**MED16 (Mediator of RNA polymerase II transcription subunit 16) in Homo sapiens (entries 1 to 181 of 362)**

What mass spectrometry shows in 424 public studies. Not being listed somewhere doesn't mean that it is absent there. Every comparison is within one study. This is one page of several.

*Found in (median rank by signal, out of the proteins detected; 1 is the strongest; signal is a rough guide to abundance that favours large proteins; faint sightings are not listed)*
* HMy2.C1R cells; rank 1200 of 7700 (1 study)
* thyroid gland; rank 900 of 4000 (1 study)
* T-REx-293 cells; rank 1800 of 8900 (1 study)
* NCI-H929 cells; rank 1900 of 8500 (1 study)
* KM12 cells; rank 1700 of 6700 (1 study)
* JJN-3 cells; rank 1900 of 8400 (1 study)
* Flp-In 293 cells; rank 1900 of 7700 (1 study)
* D283 Med cells; rank 2100 of 9600 (1 study)
* iPSC-derived cardiac cells; rank 1800 of 6800 (1 study)
* MEL202 R625G-DEG cells; rank 1900 of 7900 (1 study)
* HEK293 Flp-In cells; rank 2100 of 8400 (1 study)
* Flp-In T-REx 293 cells; rank 2100 of 8300 (1 study)
* HFFF2 cells (Homo sapiens with Human betaherpesvirus 5); rank 2000 of 6800 (1 study)
* iPSC-derived neurons; rank 2100 of 8100 (3 studies, 1300 to 4900)
* embryoid bodies; rank 2000 of 7200 (1 study)
* CD8+ CAR-T cells; rank 2000 of 6400 (1 study)
* OCI-Ly1 cells; rank 2200 of 7900 (1 study)
* cervical squamous cell carcinoma cells; rank 2100 of 6300 (1 study)
* fibroblasts (Homo sapiens with Murine respirovirus); rank 2300 of 7300 (1 study)
* Ishikawa cells; rank 2000 of 5400 (2 studies, 610 to 3300)
* KYSE-270 cells; rank 2400 of 8300 (1 study)
* iPSC-derived neuronal cells; rank 2600 of 7600 (1 study)
* MCF7 and T47D cells; rank 2500 of 7400 (1 study)
* ARPE-19 cells; rank 2700 of 8300 (1 study)
* HaCaT cells (Homo sapiens with Human alphaherpesvirus 1); rank 2300 of 5800 (1 study)
* iPSC-derived neural cells; rank 2800 of 8300 (1 study)
* lymphoma cell lines; rank 3000 of 9100 (1 study)
* neural stem cells; rank 2900 of 8400 (2 studies, 2600 to 3200)
* N/TERT-1 keratinocytes; rank 2600 of 6900 (1 study)
* SNU-C5 cells (Homo sapiens with Escherichia coli); rank 3000 of 9100 (1 study)
* 1321N1 cells; rank 3400 of 11000 (1 study)
* NALM-6 cells; rank 2900 of 8100 (1 study)
* OVCAR-8 cells; rank 2700 of 6600 (1 study)
* Merkel cell carcinoma xenograft tumor (Homo sapiens with Mus musculus); rank 3400 of 11000 (1 study)
* pluripotent stem cells; rank 2500 of 5600 (1 study)
* TIG-3 cells; rank 2700 of 6700 (1 study)
* EA.hy926 cells; rank 3000 of 7900 (2 studies, 2300 to 3600)
* ovarian clear cell carcinoma cells; rank 2600 of 6100 (1 study)
* skeletal muscle fibers; rank 1900 of 3200 (1 study)
* SEM cells; rank 3100 of 8100 (1 study)
* SNU-C5 cells; rank 3000 of 8000 (1 study)
* COR-L24 cells; rank 3100 of 8500 (1 study)
* A549 cells (Homo sapiens with Simian adenovirus Y25 with Severe acute respiratory syndrome coronavirus 2); rank 2700 of 6400 (1 study)
* neural progenitor cells; rank 2900 of 7300 (3 studies, 2700 to 3900)
* mesangial cells; rank 2800 of 6800 (1 study)
* CD4+ T cells; rank 3000 of 7700 (2 studies, 1200 to 4900)
* AC16 cells; rank 2800 of 6500 (2 studies, 1900 to 3800)
* fibroblasts (Homo sapiens with human cytomegalovirus); rank 2800 of 6600 (1 study)
* A673 cells; rank 2800 of 6300 (1 study)
* BT-20 cells; rank 3200 of 8100 (1 study)
* renal proximal tubular epithelial cells (Homo sapiens with BK polyomavirus); rank 3100 of 7500 (1 study)
* HT-1080 cells; rank 3300 of 8500 (2 studies, 3100 to 3500)
* MCF10A cells; rank 3000 of 7200 (5 studies, 2900 to 5000)
* urothelial cells; rank 3100 of 7500 (1 study)
* TEX cells; rank 2900 of 6800 (1 study)
* differentiated neural progenitor cells; rank 2800 of 5900 (1 study)
* HFFF2 cells; rank 2900 of 6700 (1 study)
* AML cells; rank 2700 of 5800 (2 studies, 1700 to 3800)
* IMR-90 cells; rank 3100 of 7500 (1 study)
* embryonic stem cells; rank 3100 of 7200 (5 studies, 1300 to 3600)
* renal proximal tubular epithelial cells; rank 3200 of 7500 (1 study)
* hESC-derived organoids; rank 3100 of 7200 (1 study)
* urothelial cells (Homo sapiens with BK polyomavirus); rank 3200 of 7500 (1 study)
* 293T cells (Homo sapiens with Severe acute respiratory syndrome coronavirus 2); rank 3200 of 7600 (1 study)
* WaGa cells (Homo sapiens with Merkel cell polyomavirus); rank 2400 of 4200 (1 study)
* Huh7 cells (Homo sapiens with Severe acute respiratory syndrome coronavirus 2); rank 3200 of 7600 (1 study)
* 293T cells; rank 3300 of 7600 (1 study)
* germinal vesicle oocytes; rank 2900 of 6000 (1 study)
* U1 cells (Homo sapiens with Human immunodeficiency virus 1); rank 3000 of 6400 (1 study)
* U-937 cells; rank 3000 of 6400 (3 studies, 1800 to 4000)
* LNCaP AI cells; rank 3100 of 6700 (1 study)
* PNT1A cells; rank 2800 of 5300 (1 study)
* tumor; rank 3000 of 6200 (1 study)
* HMC3 cells; rank 3400 of 8100 (2 studies, 2800 to 4000)
* MDA-MB-231-LM2 cells; rank 2800 of 5600 (1 study)
* MAST109 cells; rank 3600 of 8700 (1 study)
* A2780 cells; rank 3300 of 7600 (2 studies, 2900 to 3800)
* MFM223 and MDA-MB-231 cells; rank 3200 of 6900 (1 study)
* foreskin fibroblasts; rank 3300 of 7200 (1 study)
* SNU-423 cells; rank 3200 of 6600 (1 study)
* K029A cells; rank 3200 of 6600 (1 study)
* HFFF-TERT fibroblasts (Homo sapiens with Human betaherpesvirus 5); rank 3300 of 7000 (2 studies, 3100 to 3400)
* PSN1 cells; rank 3700 of 8900 (1 study)
* K562 cells; rank 3300 of 7100 (13 studies, middle half 2800 to 4200)
* SW480 cells; rank 3400 of 7400 (6 studies, 1800 to 5300)
* induced pluripotent stem cells; rank 3500 of 7900 (10 studies, middle half 2900 to 4000)
* AsPC-1 cells; rank 3200 of 6700 (1 study)
* prostate cancer cells; rank 3900 of 9600 (1 study)
* cultured cancer cells; rank 3600 of 8300 (1 study)
* T-ALL cells; rank 3400 of 7500 (1 study)
* cancer cell lines; rank 3200 of 6600 (1 study)
* HAP1 cells; rank 3400 of 7100 (10 studies, middle half 2200 to 4100)
* SCaBER cells; rank 3000 of 5400 (1 study)
* KG-1a cells; rank 3100 of 6000 (1 study)
* giant cell tumor of bone cells; rank 3400 of 7000 (1 study)
* Mast97 cells; rank 3800 of 8700 (1 study)
* peripheral blood mononuclear cells; rank 3100 of 5900 (3 studies, 2500 to 4200)
* fibroblasts; rank 3500 of 7300 (3 studies, 2300 to 4200)
* SH-SY5Y cells; rank 3700 of 8000 (10 studies, middle half 2800 to 4200)
* Huh7 cells (Homo sapiens with MERS coronavirus); rank 3400 of 6900 (1 study)
* HCT116 cells; rank 3400 of 6700 (16 studies, middle half 3100 to 3700)
* LP-1 cells; rank 3700 of 8100 (1 study)
* HCT-15 cells; rank 3000 of 5400 (1 study)
* SU.86.86 cells; rank 3700 of 7900 (1 study)
* OPM-2 cells; rank 3700 of 8100 (1 study)
* glioblastoma cells; rank 3900 of 8700 (2 studies, 2500 to 5200)
* A549 cells (Homo sapiens with Influenza A virus); rank 3900 of 8800 (2 studies, 3400 to 4400)
* MDA-MB-468 cells; rank 3400 of 6700 (3 studies, 3000 to 4900)
* pancreatic cancer cells; rank 3200 of 5900 (2 studies, 2400 to 4100)
* gastric cancer cell lines; rank 3600 of 7500 (1 study)
* A375 cells; rank 3400 of 6500 (8 studies, middle half 3000 to 3600)
* Hep3B2.1-7 cells; rank 3400 of 6600 (1 study)
* SW620 cells; rank 3500 of 6800 (3 studies, 2400 to 3700)
* NCI-H1568 cells; rank 3600 of 7200 (1 study)
* osteosarcoma cells; rank 3600 of 7100 (1 study)
* LS180 cells; rank 4400 of 11000 (1 study)
* fibroblasts (Homo sapiens with Human betaherpesvirus 5); rank 3500 of 6900 (1 study)
* PC-3 cells; rank 3100 of 5200 (3 studies, 2300 to 5000)
* QBI-293 cells; rank 3600 of 7000 (1 study)
* KCNR cells; rank 4000 of 8700 (1 study)
* MM.1S cells; rank 3500 of 6800 (5 studies, 2200 to 4300)
* glioma stem cells; rank 4000 of 8500 (2 studies, 3000 to 4900)
* MIA PaCa-2 cells; rank 3400 of 6500 (6 studies, 2100 to 4400)
* U2OS cells; rank 3700 of 7400 (9 studies, middle half 3400 to 3900)
* Panc-1 cells; rank 3500 of 6800 (4 studies, 3300 to 4900)
* iPSC-derived endothelial cells; rank 3500 of 6700 (1 study)
* 22Rv1 cells; rank 3400 of 6300 (4 studies, 3100 to 4400)
* HEK293A cells; rank 2800 of 4400 (1 study)
* SUM159PT cells; rank 3300 of 6000 (4 studies, 1800 to 3800)
* mammary xenograft tumor (Homo sapiens with Mus musculus); rank 3900 of 8100 (1 study)
* kidney tubular epithelial cells; rank 4100 of 9200 (1 study)
* 2-cell embryo; rank 3400 of 6100 (1 study)
* HEK293T cells; rank 3700 of 7300 (17 studies, middle half 2800 to 4800)
* skin tumor; rank 3500 of 6500 (1 study)
* SK-OV-3 cells; rank 3000 of 4800 (1 study)
* iPSC-derived cardiomyocytes; rank 4000 of 8600 (2 studies, 3400 to 4700)
* bone marrow mesenchymal stem cells; rank 3600 of 7100 (1 study)
* BT-474 cells; rank 3400 of 6100 (3 studies, 2200 to 4900)
* MDA-MB-231 cells; rank 3500 of 6600 (9 studies, middle half 3100 to 4100)
* SW1463 cells; rank 4000 of 8600 (1 study)
* DLD-1 cells; rank 3800 of 7800 (4 studies, 1600 to 6100)
* HEK293 cells; rank 3700 of 7200 (25 studies, middle half 3000 to 4100)
* VCaP cells; rank 3700 of 7100 (1 study)
* Huh7 cells; rank 3800 of 7600 (7 studies, 2800 to 5000)
* HL-60 cells; rank 3300 of 5500 (2 studies, 2900 to 3700)
* pleura; rank 3300 of 5500 (1 study)
* cultured breast cell line; rank 3700 of 6900 (1 study)
* Jurkat cells; rank 3800 of 7100 (10 studies, middle half 3100 to 4200)
* LS1034 cells; rank 3900 of 7900 (1 study)
* NCI-H660 cells; rank 4300 of 9500 (1 study)
* A431 cells; rank 4000 of 8000 (2 studies, 3700 to 4300)
* leukemic stem/progenitor cells; rank 3900 of 7800 (1 study)
* HT-29 cells; rank 4100 of 8300 (4 studies, 2100 to 5200)
* NB4 cells; rank 3500 of 6000 (1 study)
* RS4;11 cells; rank 3400 of 5800 (1 study)
* cerebral organoids; rank 3900 of 7500 (3 studies, 3500 to 4800)
* HFF-1 cells (Homo sapiens with Human betaherpesvirus 5); rank 3200 of 5100 (1 study)
* SK-N-BE(2) cells (Homo sapiens with Human alphaherpesvirus 3); rank 3400 of 5600 (1 study)
* SET-2 cells; rank 3500 of 5900 (1 study)
* KM12C cells; rank 3700 of 6800 (1 study)
* UT-7 cells; rank 3400 of 5900 (1 study)
* ME-1 cells; rank 3400 of 5800 (1 study)
* SKOV3-IP1 cells; rank 3600 of 6300 (1 study)
* cancer-associated fibroblasts; rank 3600 of 6400 (1 study)
* MEG-01 cells; rank 3900 of 7400 (1 study)
* mobilized peripheral blood CD34+ cells; rank 4100 of 8300 (1 study)
* dermal microvascular endothelial cells; rank 3700 of 6700 (2 studies, 2800 to 4600)
* colorectal cancer organoids; rank 3600 of 6300 (2 studies, 2800 to 4400)
* hTERT RPE-1 cells; rank 4000 of 7800 (2 studies, 2700 to 5300)
* cholangiocytes; rank 3900 of 7500 (1 study)
* MOLM-13 cells; rank 4000 of 7600 (2 studies, 3800 to 4200)
* bone marrow plasma cells; rank 3500 of 5900 (1 study)
* iPSC-derived myoblasts; rank 3500 of 5700 (1 study)
* MV4-11 cells; rank 3800 of 7000 (4 studies, 3400 to 4500)
* stem cell-derived cerebral organoids; rank 3400 of 5600 (1 study)
* monocyte-derived macrophages; rank 3600 of 6300 (2 studies, 3200 to 4100)
* MCF-7 cells; rank 4000 of 7600 (12 studies, middle half 3100 to 4500)
* U-87 MG cells; rank 4100 of 7900 (2 studies, 3600 to 4600)
* GP2d cells; rank 3600 of 6200 (1 study)
* SK-BR-3 cells; rank 3400 of 5600 (1 study)
* RKO cells; rank 3900 of 7100 (4 studies, 3300 to 5000)